Human THP-1 lysate proteins captured by 5'-capped versus 5'-hydroxyl single-stranded RNA

A synthetic single-stranded RNA matching the 5' end of a coronavirus genome was enzymatically capped and compared with a matching RNA carrying a 5' hydroxyl. Both were coupled to beads and incubated with lysate from human THP-1 monocytic cells. The 5' cap, a guanosine joined to the RNA by a 5'-5' triphosphate bridge, is recognised by nuclear and cytoplasmic cap-binding proteins.

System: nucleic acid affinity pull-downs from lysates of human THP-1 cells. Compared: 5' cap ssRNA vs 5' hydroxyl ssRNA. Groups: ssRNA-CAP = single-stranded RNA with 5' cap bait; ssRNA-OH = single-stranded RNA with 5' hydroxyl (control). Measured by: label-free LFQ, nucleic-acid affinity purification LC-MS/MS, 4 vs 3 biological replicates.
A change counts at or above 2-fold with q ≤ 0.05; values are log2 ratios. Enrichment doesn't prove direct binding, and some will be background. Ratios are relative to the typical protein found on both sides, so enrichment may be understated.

Of 431 proteins tested, 41 were enriched.

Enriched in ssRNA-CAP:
* NCBP1 — +11.7, 4/4 agree
* CMTR1 — +11.4, 4/4 agree
* NELFE — +11.0, 4/4 agree
* DHX15 — +11.0, 4/4 agree
* NCBP2 — +10.9, 4/4 agree
* IFIT1 — +9.4, 4/4 agree
* KPNA3 — +9.3, 4/4 agree
* NELFB — +8.7, 4/4 agree
* IFIT3 — +8.5, 4/4 agree
* KPNA2 — +8.5, 4/4 agree
* EIF4E — +5.3, 4/4 agree
* ELAVL1 — +4.3, 4/4 agree
* SRRT — +3.8, 4/4 agree
* EIF4G1 — +2.5, 4/4 agree
* MRPS7 — +2.4, 4/4 agree
* DAP3 — +2.3, 4/4 agree
* HNRNPD — +1.8, 4/4 agree
* RBMS1 — +1.4, 4/4 agree
* MSI2 — +1.4, 4/4 agree
* BRK1 — +1.3, 4/4 agree
* MRPL46 — +1.2, 4/4 agree
* ERI1 — +1.2, 4/4 agree
* MRPL49 — +1.2, 4/4 agree
* NSA2 — +1.2, 4/4 agree
* RDH13 — +1.1, 4/4 agree
* MRPL27 — +1.1, 4/4 agree
* FLYWCH1 — +1.1, 4/4 agree
* LSM12 — +1.1, 4/4 agree
* ELOC — +1.0, 4/4 agree
* SYNE2 — +1.0, 4/4 agree
* WASF2 — +1.0, 4/4 agree

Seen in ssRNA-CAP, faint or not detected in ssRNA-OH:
* NCBP3 — 4/4 replicates
* KPNA4 — 4/4 replicates
* RNMT — 4/4 replicates
* IFIT5 — 4/4 replicates
* PHAX — 4/4 replicates
* NELFCD — 4/4 replicates
* RAMAC — 4/4 replicates
* ATAD3A — 4/4 replicates
* C8orf88 — 4/4 replicates
* UBE4B — 4/4 replicates

The nuclear cap-binding complex (NCBP1, NCBP2, NCBP3) dominates, along with proteins that associate with it: NELF subunits, PHAX, SRRT and importin-α (KPNA2, KPNA3, KPNA4). The cytoplasmic cap-binding factor EIF4E and its partner EIF4G1 are also enriched, as are the cap methyltransferases CMTR1 and RNMT with RAMAC. The antiviral IFIT1, IFIT3 and IFIT5 are enriched as well.